## YCF1 ATP-binding cassette glutathione S-conjugate transporter in Candida albicans [A0A1D8PR42]

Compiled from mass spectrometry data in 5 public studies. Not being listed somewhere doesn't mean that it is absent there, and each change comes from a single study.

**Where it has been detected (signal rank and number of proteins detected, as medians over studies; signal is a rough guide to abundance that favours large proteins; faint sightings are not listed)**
- cultured cells  #1300 of 3600 (3 studies, 1000 to 1800)
- bone marrow-derived macrophages (Mus musculus with Candida albicans)  #4000 of 9300 (1 study)

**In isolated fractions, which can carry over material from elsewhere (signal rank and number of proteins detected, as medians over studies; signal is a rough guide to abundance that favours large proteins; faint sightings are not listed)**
- cultured cells, mitochondria  #210 of 2000 (1 study)